Proteome of mouse AML12 hepatocyte cells after antisense oligonucleotide transfection (rows 1–203 of 3657)

AML12 is a non-transformed mouse hepatocyte cell line, grown here in serum-containing DMEM/F12. The cells were transfected with a mix of antisense oligonucleotides targeting the long non-coding RNA LL35 (also called Falcor), or with a control oligonucleotide against firefly luciferase, and harvested two days later. LL35 is a proposed mouse counterpart of human DEANR1/linc00261 and is linked to regulation of the transcription factor Foxa2. This page pools knockdown and control cells to describe what the cells contain overall.

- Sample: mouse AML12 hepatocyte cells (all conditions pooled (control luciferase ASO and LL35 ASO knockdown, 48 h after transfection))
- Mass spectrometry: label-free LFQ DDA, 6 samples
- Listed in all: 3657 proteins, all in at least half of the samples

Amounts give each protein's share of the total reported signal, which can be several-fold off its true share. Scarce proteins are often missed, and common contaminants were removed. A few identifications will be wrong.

- Hist1h2af/Hist1h2ap/Hist1h2ao/… Histone H2A type 1-F — 1.4%
- H2bc4/H2bc18/H2bc9/… Histone H2B type 1-C/E/G — 1.3%
- Eef1a1 Elongation factor 1-alpha 1 — 1.2%
- H4c1 Histone H4 — 1.2%
- Actb Actin, cytoplasmic 1 — 1%
- Krt8 Keratin, type II cytoskeletal 8 — 0.92%
- Lgals2 Galectin-2 — 0.9%
- Gapdh Glyceraldehyde-3-phosphate dehydrogenase — 0.79%
- H1-3 Histone H1.3 — 0.76%
- Lgals1 Galectin-1 — 0.74%
- Krt18 Keratin, type I cytoskeletal 18 — 0.72%
- Eno1 Alpha-enolase — 0.67%
- H3-3a/H3c2/H3c1/… Histone H3.3 — 0.61%
- Slc25a5 ADP/ATP translocase 2 — 0.57%
- Ppia Peptidyl-prolyl cis-trans isomerase A — 0.54%
- Hsp90ab1 Heat shock protein HSP 90-beta — 0.49%
- Pkm Pyruvate kinase PKM — 0.47%
- Vim Vimentin — 0.47%
- Prdx1 Peroxiredoxin-1 — 0.45%
- Tuba1a/Tuba3a Tubulin alpha-1A chain — 0.45%
- Anxa2 Annexin A2 — 0.45%
- Nme2 Nucleoside diphosphate kinase B — 0.42%
- Eef2 Elongation factor 2 — 0.42%
- Tubb4b Tubulin beta-4B chain — 0.41%
- Rps27a Ubiquitin-ribosomal protein eS31 fusion protein — 0.38%
- Hspa8 Heat shock cognate 71 kDa protein — 0.38%
- Cfl1 Cofilin-1 — 0.37%
- Tpi1 Triosephosphate isomerase — 0.37%
- Ahnak AHNAK nucleoprotein — 0.36%
- Pgam1 Phosphoglycerate mutase 1 — 0.35%
- Ywhae 14-3-3 protein epsilon — 0.35%
- Ywhaz 14-3-3 protein zeta/delta — 0.34%
- Ldha L-lactate dehydrogenase A chain — 0.34%
- Myl6 Myosin light polypeptide 6 — 0.33%
- Krt19 Keratin, type I cytoskeletal 19 — 0.33%
- Rpsa Small ribosomal subunit protein uS2 — 0.33%
- Aldoa Fructose-bisphosphate aldolase A — 0.33%
- Pfn1 Profilin-1 — 0.32%
- Mdh2 Malate dehydrogenase, mitochondrial — 0.32%
- Tagln2 Transgelin-2 — 0.31%
- Prdx4 Peroxiredoxin-4 — 0.31%
- Tmsb10 Thymosin beta-10 — 0.29%
- Hspe1 10 kDa heat shock protein, mitochondrial — 0.29%
- H1-5 Histone H1.5 — 0.28%
- Rpl8 Large ribosomal subunit protein uL2 — 0.28%
- Rps25 Small ribosomal subunit protein eS25 — 0.28%
- Rpl7 Large ribosomal subunit protein uL30 — 0.27%
- Tubb5 Tubulin beta-5 chain — 0.27%
- Anxa5 Annexin A5 — 0.26%
- Hnrnpa3 Heterogeneous nuclear ribonucleoprotein A3 — 0.26%
- Npm1 Nucleophosmin — 0.26%
- Rplp1 Large ribosomal subunit protein P1 — 0.26%
- Eif4a1 Eukaryotic initiation factor 4A-I — 0.25%
- Rps3a Small ribosomal subunit protein eS1 — 0.25%
- Rplp2 Large ribosomal subunit protein P2 — 0.25%
- Prdx5 Peroxiredoxin-5, mitochondrial — 0.24%
- Eef1g Elongation factor 1-gamma — 0.24%
- H1-4 Histone H1.4 — 0.24%
- Hnrnpa2b1 Heterogeneous nuclear ribonucleoproteins A2/B1 — 0.24%
- Pgk1 Phosphoglycerate kinase 1 — 0.23%
- Actg1 Gamma actin-like protein — 0.23%
- Eef1d Elongation factor 1-delta — 0.23%
- Txn Thioredoxin — 0.23%
- Eef1b Elongation factor 1-beta — 0.23%
- Tkt Transketolase — 0.23%
- Arhgdia Rho GDP-dissociation inhibitor 1 — 0.23%
- Hspa9 Stress-70 protein, mitochondrial — 0.22%
- Anxa3 Annexin A3 — 0.22%
- Rpl27a Large ribosomal subunit protein uL15 — 0.22%
- Rpl13a Large ribosomal subunit protein uL13 — 0.22%
- Hspd1 60 kDa heat shock protein, mitochondrial — 0.22%
- Hnrnpk Heterogeneous nuclear ribonucleoprotein K — 0.22%
- Atp5f1a ATP synthase F(1) complex subunit alpha, mitochondrial — 0.22%
- Rps20 Small ribosomal subunit protein uS10 — 0.22%
- Anxa4 Annexin A4 — 0.21%
- Rpl4 Large ribosomal subunit protein uL4 — 0.21%
- Stip1 Stress-induced-phosphoprotein 1 — 0.21%
- Rps12 Small ribosomal subunit protein eS12 — 0.21%
- Actn1 Alpha-actinin-1 — 0.2%
- Rps4x Small ribosomal subunit protein eS4 — 0.2%
- Psat1 Phosphoserine aminotransferase — 0.2%
- Prdx6 Peroxiredoxin-6 — 0.19%
- Atp5f1b ATP synthase F(1) complex catalytic subunit beta, mitochondrial — 0.19%
- Gpi Glucose-6-phosphate isomerase — 0.19%
- Flna Filamin-A — 0.19%
- Ncl Nucleolin — 0.19%
- Bloc1s5 Biogenesis of lysosome-related organelles complex 1 subunit 5 — 0.19%
- Serpinb6 Serpin B6 — 0.19%
- Rpl18 Large ribosomal subunit protein eL18 — 0.19%
- Cs Citrate synthase, mitochondrial — 0.19%
- Myh9 Myosin-9 — 0.19%
- Rpl14 Large ribosomal subunit protein eL14 — 0.19%
- Phgdh D-3-phosphoglycerate dehydrogenase — 0.18%
- Prdx2 Peroxiredoxin-2 — 0.18%
- Rps8 Small ribosomal subunit protein eS8 — 0.18%
- H2az2/H2az1 Histone H2A.V — 0.18%
- Lrrc59 Leucine-rich repeat-containing protein 59 — 0.17%
- Rps3 Small ribosomal subunit protein uS3 — 0.17%
- Set Protein SET — 0.17%
- Pcbp1 Poly(rC)-binding protein 1 — 0.17%
- Hsp90b1 Endoplasmin — 0.17%
- Slc25a3 Solute carrier family 25 member 3 — 0.17%
- Rpl13 Large ribosomal subunit protein eL13 — 0.17%
- Rpl12 Large ribosomal subunit protein uL11 — 0.17%
- Rpl18a Large ribosomal subunit protein eL20 — 0.17%
- Hmgb2 High mobility group protein B2 — 0.17%
- Sfpq Splicing factor, proline- and glutamine-rich — 0.16%
- Cstb Cystatin-B — 0.16%
- Pdia3 Protein disulfide-isomerase A3 — 0.16%
- Tpm4 Tropomyosin alpha-4 chain — 0.16%
- Sod1 Superoxide dismutase [Cu-Zn] — 0.16%
- Hsp90aa1 Heat shock protein HSP 90-alpha — 0.16%
- Rpl6 Large ribosomal subunit protein eL6 — 0.16%
- Hnrnpa0 Heterogeneous nuclear ribonucleoprotein A0 — 0.16%
- Rps5 Small ribosomal subunit protein uS7 — 0.16%
- Tpm3 Tropomyosin alpha-3 chain — 0.16%
- Rpl23a Large ribosomal subunit protein uL23 — 0.16%
- Plec Plectin — 0.16%
- Ywhaq 14-3-3 protein theta — 0.16%
- Calr Calreticulin — 0.16%
- Hnrnpu Heterogeneous nuclear ribonucleoprotein U — 0.15%
- Ddx5 Probable ATP-dependent RNA helicase DDX5 — 0.15%
- Hmgb1 High mobility group protein B1 — 0.15%
- Ran GTP-binding nuclear protein Ran — 0.15%
- Hspa5 Endoplasmic reticulum chaperone BiP — 0.15%
- Rpl23 Large ribosomal subunit protein uL14 — 0.15%
- Hnrnpd Heterogeneous nuclear ribonucleoprotein D0 — 0.15%
- Rpl24 Large ribosomal subunit protein eL24 — 0.15%
- Rps9 Small ribosomal subunit protein uS4 — 0.15%
- Rps19 Small ribosomal subunit protein eS19 — 0.15%
- Rpl3 Large ribosomal subunit protein uL3 — 0.15%
- Rpl11 Large ribosomal subunit protein uL5 — 0.15%
- Srsf7 Serine/arginine-rich splicing factor 7 — 0.15%
- Cct2 T-complex protein 1 subunit beta — 0.14%
- Rplp0 Large ribosomal subunit protein uL10 — 0.14%
- Gstp1/Gstp2 Glutathione S-transferase P 1 — 0.14%
- Gsto1 Glutathione S-transferase omega-1 — 0.14%
- Ybx1 Y-box-binding protein 1 — 0.14%
- Rpl17 Large ribosomal subunit protein uL22 — 0.14%
- Pabpc1 Polyadenylate-binding protein 1 — 0.14%
- Dbi Acyl-CoA-binding protein — 0.14%
- Hint1 Adenosine 5'-monophosphoramidase HINT1 — 0.14%
- Kiaa1671 Uncharacterized protein KIAA1671 — 0.13%
- Dstn Destrin — 0.13%
- Pcbp2 Poly(rC)-binding protein 2 — 0.13%
- Naca Nascent polypeptide-associated complex subunit alpha — 0.13%
- Vdac1 Non-selective voltage-gated ion channel VDAC1 — 0.13%
- Clic1 Chloride intracellular channel protein 1 — 0.13%
- Rpl10a Ribosomal protein — 0.13%
- Rps2 Small ribosomal subunit protein uS5 — 0.13%
- Rps6 Small ribosomal subunit protein eS6 — 0.13%
- Ezr Ezrin — 0.13%
- Anxa13 Annexin A13 — 0.13%
- Rpl31 Large ribosomal subunit protein eL31 — 0.13%
- Hnrnpf Heterogeneous nuclear ribonucleoprotein F — 0.13%
- Rps13 Small ribosomal subunit protein uS15 — 0.13%
- Calm3/Calm2/Calm1 Calmodulin-3 — 0.13%
- Hnrnpab Heterogeneous nuclear ribonucleoprotein A/B — 0.13%
- Ptms Ptms protein — 0.13%
- Myof Myoferlin — 0.13%
- Tuba1b Tubulin alpha-1B chain — 0.13%
- Rpl32 Large ribosomal subunit protein eL32 — 0.13%
- Rps18 Small ribosomal subunit protein uS13 — 0.12%
- Mif Macrophage migration inhibitory factor — 0.12%
- Tmsb4x Thymosin beta-4 — 0.12%
- Rpl28 Large ribosomal subunit protein eL28 — 0.12%
- P4hb Protein disulfide-isomerase — 0.12%
- Msn Moesin — 0.12%
- Rpl26 Large ribosomal subunit protein uL24 — 0.12%
- Lgals3 Galectin-3 — 0.12%
- Tpt1 Translationally-controlled tumor protein — 0.12%
- Nolc1 Nucleolar and coiled-body phosphoprotein 1 — 0.12%
- Cct8 T-complex protein 1 subunit theta — 0.12%
- Fau Ubiquitin-like FUBI-ribosomal protein eS30 fusion protein — 0.12%
- Rbm3 RNA-binding protein 3 — 0.12%
- Uba1 Ubiquitin-like modifier-activating enzyme 1 — 0.12%
- Eif5a/Eif5a2 Eukaryotic translation initiation factor 5A-1 — 0.12%
- Lmna Prelamin-A/C — 0.12%
- Rps28 Small ribosomal subunit protein eS28 — 0.12%
- Hnrnpl Heterogeneous nuclear ribonucleoprotein L — 0.12%
- Rps15a Small ribosomal subunit protein uS8 — 0.11%
- Serbp1 SERPINE1 mRNA-binding protein 1 — 0.11%
- Rps21 Small ribosomal subunit protein eS21 — 0.11%
- Pa2g4 Proliferation-associated protein 2G4 — 0.11%
- Cap1 Adenylyl cyclase-associated protein 1 — 0.11%
- Rpl10/Rpl10l Large ribosomal subunit protein uL16 — 0.11%
- Banf1 Barrier-to-autointegration factor — 0.11%
- Rps17 Small ribosomal subunit protein eS17 — 0.11%
- Hnrnph1 Heterogeneous nuclear ribonucleoprotein H — 0.11%
- A0A068F126 Glyco-gag polyprotein — 0.11%
- Rps26 Small ribosomal subunit protein eS26 — 0.11%
- Tufm Elongation factor Tu, mitochondrial — 0.11%
- Rtn3 Reticulon-3 — 0.11%
- Alyref/Alyref2 THO complex subunit 4 — 0.11%
- Kpnb1 Importin subunit beta-1 — 0.11%
- Pebp1 Phosphatidylethanolamine-binding protein 1 — 0.11%
- Cyb5a Cytochrome b5 — 0.11%
- Akr1b1 Aldo-keto reductase family 1 member B1 — 0.11%
- Lamp2 Lysosome-associated membrane glycoprotein 2 — 0.11%
- Ube2n Ubiquitin-conjugating enzyme E2 N — 0.1%
- gag-pro-pol Gag-Pol polyprotein — 0.1%
- Taldo1 Transaldolase — 0.1%
- Rpl5 Large ribosomal subunit protein uL18 — 0.1%

Histones, elongation factor 1-alpha and actin lead the list, together with keratins 8 and 18, the intermediate filaments of simple epithelia including hepatocytes; keratin 19, typical of bile-duct cells rather than mature hepatocytes, is also present. Glycolytic enzymes such as Gapdh, Eno1, Pkm, Tpi1, Aldoa and Ldha are also prominent, as is usual for proliferating cultured cells, and vimentin is abundant, as it often is in epithelial lines grown in culture.